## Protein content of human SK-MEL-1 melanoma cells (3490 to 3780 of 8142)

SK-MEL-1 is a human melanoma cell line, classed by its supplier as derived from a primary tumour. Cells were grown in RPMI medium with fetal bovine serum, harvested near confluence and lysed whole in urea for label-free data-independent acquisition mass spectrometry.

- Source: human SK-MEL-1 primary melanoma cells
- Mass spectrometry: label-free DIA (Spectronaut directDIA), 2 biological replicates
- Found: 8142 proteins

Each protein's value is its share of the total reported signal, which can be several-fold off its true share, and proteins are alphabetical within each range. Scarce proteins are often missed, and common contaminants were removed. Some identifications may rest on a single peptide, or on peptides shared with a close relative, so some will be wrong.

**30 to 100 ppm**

| gene | description |
| --- | --- |
| ACAD8 | Isobutyryl-CoA dehydrogenase, mitochondrial |
| ACOX3 | Peroxisomal acyl-coenzyme A oxidase 3 |
| ACSBG1 | Long-chain-fatty-acid--CoA ligase ACSBG1 |
| ADARB1 | Double-stranded RNA-specific editase 1 |
| AFG2A | ATPase family gene 2 protein homolog A |
| AKAP8 | A-kinase anchor protein 8 |
| ANAPC7 | Anaphase-promoting complex subunit 7 |
| APOD | Apolipoprotein D |
| ARID1A | AT-rich interactive domain-containing protein 1A |
| ARMC6 | Armadillo repeat-containing protein 6 |
| ASCC3 | Activating signal cointegrator 1 complex subunit 3 |
| ATL3 | Atlastin-3 |
| ATP11A | Phospholipid-transporting ATPase IH |
| ATP13A2 | Polyamine-transporting ATPase 13A2 |
| ATP6AP2 | Renin receptor |
| ATP6V0A2 | V-type proton ATPase 116 kDa subunit a 2 |
| BAIAP2L1 | BAR/IMD domain-containing adapter protein 2-like 1 |
| BAIAP2L2 | BAR/IMD domain-containing adapter protein 2-like 2 |
| BAZ1B | Tyrosine-protein kinase BAZ1B |
| BCKDHA | 2-oxoisovalerate dehydrogenase subunit alpha, mitochondrial |
| BCL10 | B-cell lymphoma/leukemia 10 |
| BDH1 | D-beta-hydroxybutyrate dehydrogenase, mitochondrial |
| BICD2 | Protein bicaudal D homolog 2 |
| BOLA3 | BolA-like protein 3 |
| BPGM | Bisphosphoglycerate mutase |
| BRD2 | Bromodomain-containing protein 2 |
| BRD8 | Bromodomain-containing protein 8 |
| BRK1 | Protein BRICK1 |
| BST1 | ADP-ribosyl cyclase/cyclic ADP-ribose hydrolase 2 |
| CARS2 | Probable cysteine--tRNA ligase, mitochondrial |
| CC2D1B | Coiled-coil and C2 domain-containing protein 1B |
| CCDC6 | Coiled-coil domain-containing protein 6 |
| CDH1 | Cadherin-1 |
| CDKN2AIP | CDKN2A-interacting protein |
| CDYL | Chromodomain Y-like protein |
| CERT1 | Ceramide transfer protein |
| CHMP7 | Charged multivesicular body protein 7 |
| CLASP2 | CLIP-associating protein 2 |
| CNOT10 | CCR4-NOT transcription complex subunit 10 |
| CNOT11 | CCR4-NOT transcription complex subunit 11 |
| CNTN1 | Contactin-1 |
| COG4 | Conserved oligomeric Golgi complex subunit 4 |
| COMMD3 | COMM domain-containing protein 3 |
| COX19 | Cytochrome c oxidase assembly protein COX19 |
| CPEB2 | Cytoplasmic polyadenylation element-binding protein 2 |
| CREB1 | Cyclic AMP-responsive element-binding protein 1 |
| CRLF3 | Cytokine receptor-like factor 3 |
| CTSH | Pro-cathepsin H |
| CYB5A | Cytochrome b5 |
| DCAF1 | DDB1- and CUL4-associated factor 1 |
| DENND4C | DENN domain-containing protein 4C |
| DHFR | Dihydrofolate reductase |
| DHX57 | Putative ATP-dependent RNA helicase DHX57 |
| DIP2A | Disco-interacting protein 2 homolog A |
| DNAAF5 | Dynein axonemal assembly factor 5 |
| DNAJC5 | DnaJ homolog subfamily C member 5 |
| DNMT1 | DNA (cytosine-5)-methyltransferase 1 |
| ECSIT | Evolutionarily conserved signaling intermediate in Toll pathway, mitochondrial |
| ELMO2 | Engulfment and cell motility protein 2 |
| ELMOD2 | ELMO domain-containing protein 2 |
| ELP1 | Elongator complex protein 1 |
| EMC10 | ER membrane protein complex subunit 10 |
| EPB41 | Protein 4.1 |
| EPB41L1 | Band 4.1-like protein 1 |
| ERG28 | Ergosterol biosynthetic protein 28 homolog |
| ERI3 | ERI1 exoribonuclease 3 |
| FBLIM1 | Filamin-binding LIM protein 1 |
| FBXO3 | F-box only protein 3 |
| FTL | Ferritin light chain |
| FYCO1 | FYVE and coiled-coil domain-containing protein 1 |
| GALNT1 | Polypeptide N-acetylgalactosaminyltransferase 1 |
| GALNT2 | Polypeptide N-acetylgalactosaminyltransferase 2 |
| GATAD2B | Transcriptional repressor p66-beta |
| GMPR2 | GMP reductase 2 |
| GOLGA2 | Golgin subfamily A member 2 |
| GSTM2 | Glutathione S-transferase Mu 2 |
| HAX1 | HCLS1-associated protein X-1 |
| HECTD1 | E3 ubiquitin-protein ligase HECTD1 |
| HECTD3 | E3 ubiquitin-protein ligase HECTD3 |
| HINT2 | Adenosine 5'-monophosphoramidase HINT2 |
| HMCES | Abasic site processing protein HMCES |
| HSD17B8 | (3R)-3-hydroxyacyl-CoA dehydrogenase |
| IFI27L2 | Interferon alpha-inducible protein 27-like protein 2 |
| IFI35 | Interferon-induced 35 kDa protein |
| INTS13 | Integrator complex subunit 13 |
| ITPR3 | Inositol 1,4,5-trisphosphate-gated calcium channel ITPR3 |
| JAGN1 | Protein jagunal homolog 1 |
| KDELR2 | ER lumen protein-retaining receptor 2 |
| KLHDC4 | Kelch domain-containing protein 4 |
| KNSTRN | Small kinetochore-associated protein |
| LEMD2 | LEM domain-containing protein 2 |
| LIPA | Lysosomal acid lipase/cholesteryl ester hydrolase |
| LLGL1 | Lethal(2) giant larvae protein homolog 1 |
| LRMDA | Leucine-rich melanocyte differentiation-associated protein |
| LYRM4 | LYR motif-containing protein 4 |
| MAD1L1 | Mitotic spindle assembly checkpoint protein MAD1 |
| MBP | Myelin basic protein |
| MCRIP1 | Mapk-regulated corepressor-interacting protein 1 |
| MED1 | Mediator of RNA polymerase II transcription subunit 1 |
| METTL26 | Methyltransferase-like 26 |
| MFAP1 | Microfibrillar-associated protein 1 |
| MGST2 | Microsomal glutathione S-transferase 2 |
| MLST8 | Target of rapamycin complex subunit LST8 |
| MOCS3 | Adenylyltransferase and sulfurtransferase MOCS3 |
| MOV10 | Helicase MOV-10 |
| MREG | Melanoregulin |
| MRPL30 | Large ribosomal subunit protein uL30m |
| MRPS18C | Small ribosomal subunit protein bS18m |
| MT3 | Metallothionein-3 |
| MTIF2 | Translation initiation factor IF-2, mitochondrial |
| MTR | Methionine synthase |
| MVK | Mevalonate kinase |
| NAA11 | N-alpha-acetyltransferase 11 |
| NAPRT | Nicotinate phosphoribosyltransferase |
| NDUFAF1 | Complex I intermediate-associated protein 30, mitochondrial |
| NFKB1 | Nuclear factor NF-kappa-B p105 subunit |
| NME3 | Nucleoside diphosphate kinase 3 |
| NOA1 | Nitric oxide-associated protein 1 |
| NOM1 | Nucleolar MIF4G domain-containing protein 1 |
| NRF1 | Nuclear respiratory factor 1 |
| NSUN5 | 28S rRNA (cytosine-C(5))-methyltransferase |
| OCRL | Inositol polyphosphate 5-phosphatase OCRL |
| OPTN | Optineurin |
| ORC3 | Origin recognition complex subunit 3 |
| PARVB | Beta-parvin |
| PAXBP1 | PAX3- and PAX7-binding protein 1 |
| PCTP | Phosphatidylcholine transfer protein |
| PEF1 | Peflin |
| PHLDB1 | Pleckstrin homology-like domain family B member 1 |
| PIGO | GPI ethanolamine phosphate transferase 3, catalytic subunit |
| PIGT | GPI-anchor transamidase component PIGT |
| PNO1 | RNA-binding protein PNO1 |
| POLR1D | DNA-directed RNA polymerases I and III subunit RPAC2 |
| POMP | Proteasome maturation protein |
| PPP1R3D | Protein phosphatase 1 regulatory subunit 3D |
| PPP2R1B | Serine/threonine-protein phosphatase 2A 65 kDa regulatory subunit A beta isoform |
| PPP2R5A | Serine/threonine-protein phosphatase 2A 56 kDa regulatory subunit alpha isoform |
| PPP4R1 | Serine/threonine-protein phosphatase 4 regulatory subunit 1 |
| PPWD1 | Peptidylprolyl isomerase domain and WD repeat-containing protein 1 |
| PRKD1 | Serine/threonine-protein kinase D1 |
| PRPF3 | U4/U6 small nuclear ribonucleoprotein Prp3 |
| PSMD5 | 26S proteasome non-ATPase regulatory subunit 5 |
| PTPN23 | Tyrosine-protein phosphatase non-receptor type 23 |
| PTPN9 | Tyrosine-protein phosphatase non-receptor type 9 |
| PYCR3 | Pyrroline-5-carboxylate reductase 3 |
| RAF1 | RAF proto-oncogene serine/threonine-protein kinase |
| RANBP9 | Ran-binding protein 9 |
| RAP1A | Ras-related protein Rap-1A |
| RBM28 | RNA-binding protein 28 |
| RBM33 | RNA-binding protein 33 |
| RHOB | Rho-related GTP-binding protein RhoB |
| RHOQ | Rho-related GTP-binding protein RhoQ |
| RIF1 | Telomere-associated protein RIF1 |
| RPS6KB1 | Ribosomal protein S6 kinase beta-1 |
| RTN4IP1 | NAD(P)H oxidoreductase RTN4IP1, mitochondrial |
| RUNX3 | Runt-related transcription factor 3 |
| SCYL2 | SCY1-like protein 2 |
| SDF2 | Stromal cell-derived factor 2 |
| SDHC | Succinate dehydrogenase cytochrome b560 subunit, mitochondrial |
| SEC11C | Signal peptidase complex catalytic subunit SEC11C |
| SEPTIN5 | Septin-5 |
| SEPTIN6 | Septin-6 |
| SH3GLB2 | Endophilin-B2 |
| SIRT2 | NAD-dependent protein deacetylase sirtuin-2 |
| SLC12A9 | Solute carrier family 12 member 9 |
| SLC15A4 | Solute carrier family 15 member 4 |
| SLC16A1 | Monocarboxylate transporter 1 |
| SLC25A20 | Mitochondrial carnitine/acylcarnitine carrier protein |
| SLC30A9 | Proton-coupled zinc antiporter SLC30A9, mitochondrial |
| SLC5A3 | Sodium/myo-inositol cotransporter |
| SLC67A1 | Solute carrier family 67 member A1 |
| SMAP2 | Stromal membrane-associated protein 2 |
| SMG8 | Nonsense-mediated mRNA decay factor SMG8 |
| SMYD5 | Protein-lysine N-trimethyltransferase SMYD5 |
| SNRPB2 | U2 small nuclear ribonucleoprotein B'' |
| SPG7 | Mitochondrial inner membrane m-AAA protease component paraplegin |
| SPOUT1 | 28S rRNA (uridine-N(3))-methyltransferase |
| SPTBN4 | Spectrin beta chain, non-erythrocytic 4 |
| SQLE | Squalene monooxygenase |
| SSH1 | Protein phosphatase Slingshot homolog 1 |
| STARD3NL | STARD3 N-terminal-like protein |
| STIM2 | Stromal interaction molecule 2 |
| SYMPK | Symplekin |
| TANC2 | Protein TANC2 |
| TBC1D17 | TBC1 domain family member 17 |
| TBC1D23 | TBC1 domain family member 23 |
| TBC1D2B | TBC1 domain family member 2B |
| TBC1D5 | TBC1 domain family member 5 |
| TCAF1 | TRPM8 channel-associated factor 1 |
| TDRKH | Tudor and KH domain-containing protein |
| TFB2M | Dimethyladenosine transferase 2, mitochondrial |
| TGFBRAP1 | Transforming growth factor-beta receptor-associated protein 1 |
| TIMM22 | Mitochondrial import inner membrane translocase subunit Tim22 |
| TMED8 | Protein TMED8 |
| TMEM106C | Transmembrane protein 106C |
| TMEM160 | Transmembrane protein 160 |
| TMEM184C | Transmembrane protein 184C |
| TMEM201 | Transmembrane protein 201 |
| TMEM237 | Transmembrane protein 237 |
| TMEM65 | Transmembrane protein 65 |
| TMX3 | Protein disulfide-isomerase TMX3 |
| TOP2A | DNA topoisomerase 2-alpha |
| TPPP3 | Tubulin polymerization-promoting protein family member 3 |
| TPX2 | Targeting protein for Xklp2 |
| TRADD | Tumor necrosis factor receptor type 1-associated DEATH domain protein |
| TSC22D4 | TSC22 domain family protein 4 |
| TTI1 | TELO2-interacting protein 1 homolog |
| TUBA1C | Tubulin alpha-1C chain |
| UFSP2 | Ufm1-specific protease 2 |
| UQCC2 | Ubiquinol-cytochrome c reductase complex assembly factor 2 |
| UQCR11 | Cytochrome b-c1 complex subunit 10 |
| USP4 | Ubiquitin carboxyl-terminal hydrolase 4 |
| USP8 | Ubiquitin carboxyl-terminal hydrolase 8 |
| UTP3 | Something about silencing protein 10 |
| VMA22 | Vacuolar ATPase assembly protein VMA22 |
| VPS50 | Syndetin |
| WRNIP1 | ATPase WRNIP1 |
| XPNPEP3 | Xaa-Pro aminopeptidase 3 |
| YARS2 | Tyrosine--tRNA ligase, mitochondrial |
| ZC3H11A | Zinc finger CCCH domain-containing protein 11A |
| ZC3H4 | Zinc finger CCCH domain-containing protein 4 |
| ZC3H7B | Zinc finger CCCH domain-containing protein 7B |
| ZFAND3 | AN1-type zinc finger protein 3 |

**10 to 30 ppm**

| gene name | protein |
| --- | --- |
| ACBD5 | Acyl-CoA-binding domain-containing protein 5 |
| ADGRL3 | Adhesion G protein-coupled receptor L3 |
| AKAP13 | A-kinase anchor protein 13 |
| AKT1 | RAC-alpha serine/threonine-protein kinase |
| ALG3 | Dol-P-Man:Man(5)GlcNAc(2)-PP-Dol alpha-1,3-mannosyltransferase |
| ARHGEF12 | Rho guanine nucleotide exchange factor 12 |
| ASAP1 | Arf-GAP with SH3 domain, ANK repeat and PH domain-containing protein 1 |
| ASL | Argininosuccinate lyase |
| BMS1 | Ribosome biogenesis protein BMS1 homolog |
| CCDC88A | Girdin |
| CEP131 | Centrosomal protein of 131 kDa |
| CHM | Rab proteins geranylgeranyltransferase component A 1 |
| COMMD6 | COMM domain-containing protein 6 |
| DDX54 | ATP-dependent RNA helicase DDX54 |
| DHX37 | Probable ATP-dependent RNA helicase DHX37 |
| DUS3L | tRNA-dihydrouridine(47) synthase [NAD(P)(+)]-like |
| ELF1 | ETS-related transcription factor Elf-1 |
| EMC9 | ER membrane protein complex subunit 9 |
| FAM136A | Protein FAM136A |
| FLAD1 | FAD synthase |
| GLTP | Glycolipid transfer protein |
| GOSR1 | Golgi SNAP receptor complex member 1 |
| GPATCH11 | G patch domain-containing protein 11 |
| HEATR3 | HEAT repeat-containing protein 3 |
| HERC4 | Probable E3 ubiquitin-protein ligase HERC4 |
| ITPRID2 | Protein ITPRID2 |
| KAT7 | Histone acetyltransferase KAT7 |
| KDM2A | Lysine-specific demethylase 2A |
| KIFAP3 | Kinesin-associated protein 3 |
| MBD3 | Methyl-CpG-binding domain protein 3 |
| MEAF6 | Chromatin modification-related protein MEAF6 |
| MNAT1 | CDK-activating kinase assembly factor MAT1 |
| MTERF3 | Transcription termination factor 3, mitochondrial |
| MYO9B | Unconventional myosin-IXb |
| NFKBIE | NF-kappa-B inhibitor epsilon |
| NIT1 | Deaminated glutathione amidase |
| NTAN1 | Protein N-terminal asparagine amidohydrolase |
| NUP188 | Nucleoporin NUP188 |
| PIP4K2B | Phosphatidylinositol 5-phosphate 4-kinase type-2 beta |
| PLOD2 | Procollagen-lysine,2-oxoglutarate 5-dioxygenase 2 |
| PTGR2 | Prostaglandin reductase 2 |
| RAC2 | Ras-related C3 botulinum toxin substrate 2 |
| RANBP10 | Ran-binding protein 10 |
| RBM7 | RNA-binding protein 7 |
| RBMS3 | RNA-binding motif, single-stranded-interacting protein 3 |
| RPTOR | Regulatory-associated protein of mTOR |
| SLC35B4 | Nucleotide sugar transporter SLC35B4 |
| SLC35F6 | Solute carrier family 35 member F6 |
| SPECC1L | Cytospin-A |
| STX16 | Syntaxin-16 |
| SYVN1 | E3 ubiquitin-protein ligase synoviolin |
| THOC1 | THO complex subunit 1 |
| THOC6 | THO complex subunit 6 |
| TM9SF1 | Transmembrane 9 superfamily member 1 |
| TMED1 | Transmembrane emp24 domain-containing protein 1 |
| TOX4 | TOX high mobility group box family member 4 |
| TRUB1 | Pseudouridylate synthase TRUB1 |
| TTC12 | Tetratricopeptide repeat protein 12 |
| TTC19 | Tetratricopeptide repeat protein 19, mitochondrial |
| TUSC3 | Dolichyl-diphosphooligosaccharide--protein glycosyltransferase subunit TUSC3 |
| USP24 | Ubiquitin carboxyl-terminal hydrolase 24 |
| WAPL | Wings apart-like protein homolog |
| WBP4 | WW domain-binding protein 4 |
| WIPI2 | WD repeat domain phosphoinositide-interacting protein 2 |
| XAB2 | Pre-mRNA-splicing factor SYF1 |
| YRDC | Threonylcarbamoyl-AMP synthase |
| ZNF638 | Zinc finger protein 638 |
| ZWILCH | Protein zwilch homolog |